**Inorganic pyrophosphatase (PPA1) in Homo sapiens [Q15181] (entries 1 to 257 of 1286)**

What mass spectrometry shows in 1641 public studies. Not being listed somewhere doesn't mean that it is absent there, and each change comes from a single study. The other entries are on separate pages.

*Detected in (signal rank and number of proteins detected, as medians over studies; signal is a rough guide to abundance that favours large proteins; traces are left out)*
• NIH:OVCAR-3 cells: rank 36 of 4900 (1 study)
• SCaBER cells: rank 56 of 5400 (1 study)
• OVCAR-3 cells: rank 68 of 7300 (3 studies, 46 to 590)
• B-ALL cells: rank 34 of 1800 (1 study)
• OV81.2 cells: rank 70 of 7200 (1 study)
• GP2d cells: rank 72 of 6200 (1 study)
• MAST109 cells: rank 91 of 8700 (1 study)
• Mast97 cells: rank 96 of 8700 (1 study)
• pancreatic cancer cell lines: rank 61 of 3500 (1 study)
• 293T cells (Homo sapiens with Severe acute respiratory syndrome coronavirus 2): rank 90 of 7600 (1 study)
• MDA-MB-415 cells: rank 67 of 4000 (1 study)
• KM12SM cells: rank 89 of 6700 (1 study)
• AGS cells: rank 84 of 5300 (3 studies, 75 to 170)
• OE19 cells: rank 66 of 3200 (1 study)
• KM12C cells: rank 100 of 6800 (1 study)
• lymphoma cell lines: rank 120 of 9100 (1 study)
• OVSAHO cells: rank 96 of 5000 (1 study)
• KCNR cells: rank 140 of 8700 (1 study)
• SW48 cells: rank 86 of 3400 (1 study)
• LM3 cells: rank 110 of 5300 (1 study)
• LS1034 cells: rank 140 of 7900 (1 study)
• ovarian tumor: rank 130 of 7300 (3 studies, 120 to 310)
• RC-K8 cells: rank 140 of 7800 (1 study)
• CaOV3 cells: rank 110 of 5000 (1 study)
• EBC-1 cells: rank 110 of 5000 (2 studies, 100 to 120)
• MDA-MB-468 cells: rank 120 of 5600 (5 studies, 69 to 320)
• 293T cells: rank 120 of 5400 (2 studies, 89 to 150)
• JSQ-3 cells: rank 94 of 3300 (1 study)
• KG-1 cells: rank 130 of 6000 (1 study)
• KM12L4a cells: rank 130 of 5600 (1 study)
• mammary epithelial and breast cancer cell lines: rank 110 of 4300 (1 study)
• A2780 cells: rank 130 of 6100 (4 studies, 120 to 230)
• SW1990 cells: rank 140 of 7000 (1 study)
• KMS-34 cells: rank 120 of 4700 (1 study)
• organotypic epidermis: rank 140 of 6700 (1 study)
• JJN-3 cells: rank 170 of 8400 (1 study)
• skin organoid epidermis: rank 150 of 7100 (1 study)
• VL-17A cells: rank 140 of 6100 (1 study)
• ventricular zone: rank 96 of 2600 (1 study)
• low-grade serous ovarian carcinoma cell lines: rank 140 of 5500 (1 study)
• OECM-1 cells: rank 160 of 6700 (1 study)
• Caco-2 cells (Homo sapiens with Severe acute respiratory syndrome coronavirus 2): rank 140 of 5100 (4 studies, 78 to 300)
• colon cancer cells: rank 150 of 6100 (1 study)
• HEK293 Flp-In cells: rank 180 of 8400 (1 study)
• transplanted colon organoids: rank 140 of 4700 (1 study)
• MM.1S cells: rank 150 of 5600 (8 studies, middle half 120 to 310)
• T-ALL cells: rank 140 of 4800 (2 studies, 96 to 180)
• IGROV1 cells: rank 150 of 5200 (1 study)
• cultured breast cell line: rank 170 of 6900 (1 study)
• OE33 cells: rank 140 of 4600 (2 studies, 38 to 240)
• CCRF-CEM cells: rank 120 of 3600 (1 study)
• peripheral blood leukocytes: rank 130 of 4100 (1 study)
• Flp-In 293 cells: rank 180 of 7700 (1 study)
• A431/CCKBR cells: rank 120 of 3500 (1 study)
• PC-3 cells: rank 160 of 5800 (10 studies, middle half 120 to 290)
• HT-29 cells: rank 180 of 7100 (6 studies, 60 to 490)
• PEER cells: rank 120 of 3400 (1 study)
• ES-2 cells: rank 150 of 4800 (1 study)
• Kasumi-1 cells: rank 140 of 4500 (3 studies, 130 to 150)
• CFPAC-1 cells: rank 100 of 2200 (2 studies, 87 to 120)
• MKN cells: rank 100 of 2200 (1 study)
• SK-N-SH cells (Homo sapiens with Severe acute respiratory syndrome coronavirus 2): rank 150 of 4600 (1 study)
• MDA-MB-436 cells: rank 89 of 1600 (1 study)
• OVCAR-8 cells: rank 170 of 6000 (3 studies, 120 to 340)
• ABC-1 cells: rank 130 of 3300 (1 study)
• Ramos cells: rank 150 of 4500 (5 studies, 74 to 310)
• medulloblastoma: rank 190 of 7700 (2 studies, 180 to 200)
• DLD-1 cells: rank 140 of 3800 (9 studies, middle half 120 to 180)
• SeAx cells: rank 130 of 3500 (1 study)
• bladder cancer cell lines: rank 160 of 4900 (1 study)
• HCT-15 cells: rank 180 of 5900 (2 studies, 120 to 230)
• A1847 cells: rank 150 of 4400 (1 study)
• HEK293A cells: rank 150 of 4400 (1 study)
• colorectal adenoma: rank 170 of 5200 (2 studies, 140 to 200)
• SW620 cells: rank 160 of 5000 (6 studies, 88 to 340)
• MOLT-16 cells: rank 140 of 3400 (1 study)
• SK-BR-3 cells: rank 170 of 5600 (3 studies, 95 to 200)
• medulloblastoma tumor: rank 210 of 8300 (1 study)
• retina: rank 150 of 4100 (2 studies, 120 to 180)
• KG-1a cells: rank 180 of 6000 (1 study)
• KURAMOCHI cells: rank 170 of 5100 (1 study)
• KARPAS-45 cells: rank 140 of 3400 (1 study)
• kidney tubular epithelial cells: rank 230 of 9200 (1 study)
• ALL-SIL cells: rank 140 of 3300 (1 study)
• HPAF-II cells: rank 120 of 2700 (3 studies, 120 to 190)
• RS4;11 cells: rank 180 of 5800 (1 study)
• K562 cells: rank 190 of 5900 (24 studies, middle half 160 to 300)
• Ewing sarcoma xenograft tumors (Homo sapiens with Mus musculus): rank 180 of 5600 (1 study)
• T-REx-293 cells: rank 210 of 7100 (2 studies, 140 to 270)
• BLM cells: rank 220 of 7700 (1 study)
• Caco-2 cells: rank 170 of 4500 (7 studies, 97 to 510)
• Huh7 cells (Homo sapiens with Severe acute respiratory syndrome coronavirus 2): rank 190 of 5900 (2 studies, 120 to 260)
• OPM-2 cells: rank 220 of 8100 (1 study)
• gastric cancer cell lines: rank 220 of 7500 (1 study)
• HPAC cells: rank 120 of 2400 (3 studies, 69 to 130)
• HEK293 cells: rank 190 of 5300 (54 studies, middle half 130 to 270)
• JeKo-1 cells: rank 190 of 5500 (1 study)
• EGI-1 cells: rank 200 of 5800 (1 study)
• trophoblast stem cells: rank 190 of 5200 (2 studies, 130 to 240)
• DU145 cells: rank 210 of 6200 (2 studies, 170 to 240)
• RMG-1 cells: rank 130 of 2500 (1 study)
• HD-MB03 cells: rank 170 of 4300 (2 studies, 150 to 200)
• intestinal epithelial cell monolayers: rank 200 of 5500 (1 study)
• U2OS cells: rank 180 of 4800 (20 studies, middle half 160 to 320)
• colorectal tumor: rank 170 of 4000 (5 studies, 140 to 410)
• endometrium: rank 170 of 4000 (1 study)
• differentiated neural progenitor cells: rank 210 of 5900 (1 study)
• BE(2)-C cells: rank 200 of 5400 (2 studies)
• SK-N-BE(2)-C cells: rank 190 of 4700 (1 study)
• PLB-985 cells: rank 210 of 5900 (1 study)
• epithelial cells: rank 150 of 2900 (1 study)
• enteroids: rank 220 of 6300 (1 study)
• Panc-1 cells: rank 210 of 5600 (8 studies, middle half 120 to 270)
• A549 cells (Homo sapiens with Simian adenovirus Y25 with Severe acute respiratory syndrome coronavirus 2): rank 220 of 6400 (1 study)
• NUGC cells: rank 130 of 2200 (1 study)
• AMO-1 cells: rank 180 of 3900 (2 studies, 140 to 220)
• HEK293T cells: rank 200 of 4700 (50 studies, middle half 140 to 330)
• PL45 cells: rank 140 of 2500 (1 study)
• pancreatic ductal adenocarcinoma xenograft (Homo sapiens with Mus musculus): rank 150 of 2800 (1 study)
• SK-N-BE(2) cells: rank 230 of 6600 (2 studies, 220 to 250)
• HL-60 cells: rank 200 of 4600 (6 studies, 150 to 250)
• LP-1 cells: rank 260 of 8100 (1 study)
• LUHMES cells: rank 200 of 4700 (2 studies, 150 to 250)
• OCI-AML5 cells: rank 220 of 5900 (1 study)
• PANC-1 and stellate cell co-culture: rank 140 of 2200 (1 study)
• OCI-Ly1 cells: rank 260 of 7900 (1 study)
• HCC1937 cells: rank 190 of 4100 (1 study)
• prostate cancer organoids: rank 250 of 7100 (1 study)
• imBMEP-A cells: rank 170 of 3500 (1 study)
• HMy2.C1R cells: rank 260 of 7700 (1 study)
• Jurkat cells: rank 220 of 5600 (19 studies, middle half 170 to 300)
• LOUCY cells: rank 180 of 3600 (1 study)
• Expi293F cells: rank 170 of 3400 (1 study)
• PeTa cells: rank 180 of 3700 (1 study)
• HK-2 cells (Homo sapiens with Severe acute respiratory syndrome coronavirus 2): rank 200 of 4300 (1 study)
• SKM-1 cells: rank 230 of 6000 (1 study)
• AsPC-1 cells: rank 190 of 4000 (3 studies, 150 to 240)
• LNCaP cells: rank 210 of 5000 (8 studies, middle half 170 to 270)
• SD-1 cells: rank 230 of 5700 (1 study)
• HPB-ALL cells: rank 170 of 3200 (1 study)
• 1321N1 cells: rank 320 of 11000 (1 study)
• HSB-2 cells: rank 180 of 3300 (1 study)
• OCI-AML2 cells: rank 220 of 5200 (2 studies, 190 to 250)
• cervical squamous cell carcinoma cells: rank 240 of 6300 (1 study)
• HBEC3-KT cells: rank 210 of 4600 (1 study)
• IMR-32 cells: rank 170 of 3200 (1 study)
• A431 cells: rank 240 of 6200 (4 studies, 190 to 1300)
• SU-DIPGXIII cells: rank 160 of 2600 (1 study)
• A549 cells (Homo sapiens with Influenza B virus): rank 230 of 5300 (1 study)
• colon goblet cells: rank 260 of 6800 (1 study)
• brain endothelial cells: rank 290 of 8500 (1 study)
• kidney endothelial cells: rank 290 of 8500 (1 study)
• BeWo b30 cells: rank 200 of 4000 (1 study)
• SUM159PT cells: rank 240 of 5600 (6 studies, 120 to 500)
• neural retina: rank 90 of 810 (1 study)
• PC-3 and PC-3M cells: rank 160 of 2600 (1 study)
• colorectal cancer organoids: rank 220 of 4600 (4 studies, 180 to 350)
• HAP1 cells: rank 270 of 7000 (12 studies, middle half 210 to 330)
• P12-ICHIKAWA cells: rank 180 of 3300 (1 study)
• renal proximal tubular epithelial cells (Homo sapiens with BK polyomavirus): rank 280 of 7500 (1 study)
• GSC456 glioblastoma stem cells: rank 270 of 7000 (1 study)
• Huh-7 Lunet cells: rank 170 of 2700 (1 study)
• exocrine pancreas: rank 250 of 5800 (2 studies, 160 to 340)
• HPDE cells: rank 170 of 2500 (1 study)
• MM6 cells: rank 250 of 5900 (1 study)
• ME-1 cells: rank 250 of 5800 (1 study)
• NB1 cells: rank 300 of 8300 (2 studies, 52 to 550)
• U937 cells: rank 240 of 5400 (6 studies, 180 to 310)
• WaGa cells (Homo sapiens with Merkel cell polyomavirus): rank 220 of 4200 (1 study)
• 22Rv1 cells: rank 240 of 5100 (9 studies, middle half 210 to 310)
• ACH-3P cells: rank 170 of 2600 (1 study)
• leukemic stem/progenitor cells: rank 300 of 7800 (1 study)
• EOL-1 cells: rank 260 of 5900 (1 study)
• lung endothelial cells: rank 310 of 8500 (1 study)
• SW480 cells: rank 270 of 6500 (9 studies, middle half 240 to 400)
• LS174T cells: rank 230 of 4700 (2 studies, 180 to 280)
• SK-N-BE(2) cells (Homo sapiens with Human alphaherpesvirus 3): rank 250 of 5600 (1 study)
• NB4 cells: rank 240 of 4900 (2 studies, 160 to 320)
• H226 cells: rank 190 of 3100 (1 study)
• telencephalic organoids: rank 260 of 5900 (1 study)
• pancreatic islets: rank 240 of 4700 (3 studies, 170 to 360)
• renal proximal tubular epithelial cells: rank 300 of 7500 (1 study)
• UM-UC-3 cells: rank 220 of 4100 (2 studies, 190 to 250)
• MRC-5 cells (Homo sapiens with Simian adenovirus Y25 with Severe acute respiratory syndrome coronavirus 2): rank 270 of 5900 (1 study)
• NALM-6 cells: rank 310 of 8100 (1 study)
• NCI-H1975 cells: rank 260 of 5500 (2 studies, 240 to 270)
• SQ20B cells: rank 200 of 3200 (1 study)
• MIA PaCa-2 cells: rank 250 of 5100 (13 studies, middle half 210 to 300)
• LS180 cells: rank 360 of 11000 (1 study)
• SUP-T1 cells: rank 180 of 2700 (2 studies, 170 to 190)
• Panc 10.05 cells: rank 260 of 5500 (1 study)
• RPE1 cells: rank 190 of 3000 (5 studies, 150 to 500)
• GAMG cells: rank 300 of 7000 (2 studies, 260 to 330)
• low-grade serous ovarian cancer cells: rank 210 of 3400 (1 study)
• BJ fibroblasts: rank 180 of 2500 (1 study)
• SiHa cells (Homo sapiens with Human papillomavirus type 16): rank 220 of 3900 (1 study)
• Hs 766T cells: rank 180 of 2400 (2 studies, 170 to 180)
• SIG-M5 cells: rank 270 of 5800 (1 study)
• HaCaT cells (Homo sapiens with Human alphaherpesvirus 1): rank 270 of 5800 (1 study)
• BT-474 cells: rank 280 of 5800 (4 studies, 120 to 530)
• iPSC-derived retinal pigment epithelium: rank 320 of 7600 (1 study)
• tumor interstitial fluid: rank 140 of 1400 (2 studies, 120 to 160)
• neural progenitor cells: rank 280 of 5700 (5 studies, 140 to 510)
• Patu-T cells: rank 190 of 2800 (1 study)
• HCT116 cells: rank 260 of 5100 (34 studies, middle half 180 to 310)
• pericytes (Homo sapiens with Severe acute respiratory syndrome coronavirus 2): rank 300 of 6500 (1 study)
• Mono-Mac-6 cells: rank 280 of 6000 (1 study)
• double-positive cells: rank 280 of 5800 (1 study)
• K029A cells: rank 300 of 6600 (1 study)
• liver endothelial cells: rank 340 of 8400 (1 study)
• HMEC-1 cells: rank 220 of 3300 (1 study)
• RPMI-8226 cells: rank 260 of 4900 (3 studies, 160 to 260)
• PL-21 cells: rank 280 of 5700 (1 study)
• SNU-C5 cells (Homo sapiens with Escherichia coli): rank 360 of 9100 (1 study)
• colon organoids: rank 220 of 3300 (3 studies, 170 to 390)
• frontal lobe: rank 210 of 3000 (1 study)
• cultured cancer cells: rank 350 of 8300 (1 study)
• Caki-1 cells: rank 180 of 2200 (3 studies, 180 to 340)
• BT40 cells: rank 260 of 4600 (1 study)
• MV4-11 cells: rank 300 of 6300 (6 studies, 230 to 350)
• HGEK-16 gingival keratinocytes (Homo sapiens with Aggregatibacter aphrophilus): rank 220 of 3300 (1 study)
• HaCaT cells: rank 180 of 2300 (10 studies, middle half 160 to 270)
• cardiac endothelial cells: rank 350 of 8400 (1 study)
• TEX cells: rank 320 of 6800 (1 study)
• dental pulp stem cells: rank 260 of 4400 (1 study)
• QBI-293 cells: rank 320 of 7000 (1 study)
• CHLA-266 cells: rank 200 of 2700 (1 study)
• N/TERT keratinocytes: rank 270 of 4700 (1 study)
• SNU-C5 cells: rank 350 of 8000 (1 study)
• LNCaP AI cells: rank 320 of 6700 (1 study)
• luminal progenitor cells: rank 300 of 5800 (1 study)
• hTERT RPE-1 cells: rank 330 of 7100 (3 studies, 140 to 430)
• A673 cells: rank 300 of 5900 (2 studies, 200 to 410)
• pericytes (Homo sapiens with Human immunodeficiency virus 1 with Severe acute respiratory syndrome coronavirus 2): rank 320 of 6500 (1 study)
• neuroblastoma cells: rank 210 of 2700 (2 studies, 200 to 220)
• blood outgrowth endothelial cells: rank 370 of 8300 (1 study)
• MOLM-13 cells: rank 280 of 4800 (4 studies, 210 to 380)
• MKL-1 cells (Homo sapiens with Merkel cell polyomavirus): rank 250 of 3900 (1 study)
• COR-L24 cells: rank 370 of 8500 (1 study)
• RERF-LC-KJ cells: rank 230 of 3300 (1 study)
• SCC61 cells: rank 230 of 3300 (1 study)
• BT-20 cells: rank 320 of 6000 (2 studies, 150 to 480)
• WPMY-1 cells: rank 230 of 3100 (1 study)
• retinal pigment epithelium: rank 340 of 7100 (1 study)
• triple-negative breast cancer cells: rank 200 of 2300 (1 study)
• A549 cells: rank 320 of 6200 (33 studies, middle half 250 to 450)
• H460 cells: rank 280 of 4800 (2 studies, 190 to 380)
• prostate tumor orthograft (Homo sapiens with Mus musculus): rank 220 of 3000 (1 study)
• MEL202 R625G-DEG cells: rank 370 of 7900 (1 study)
• Huh7 cells: rank 330 of 6500 (14 studies, middle half 260 to 540)
• OCI-AML3 cells: rank 270 of 4300 (3 studies, 270 to 350)
• BT12 cells: rank 200 of 2400 (1 study)
• NCI-H292 cells: rank 190 of 2000 (1 study)
• NCI-H1568 cells: rank 360 of 7200 (1 study)
• H1792 cells: rank 230 of 2900 (1 study)
• MCF7 cells: rank 270 of 4100 (38 studies, middle half 200 to 420)
• alveolar type 2 epithelial cells: rank 220 of 2600 (1 study)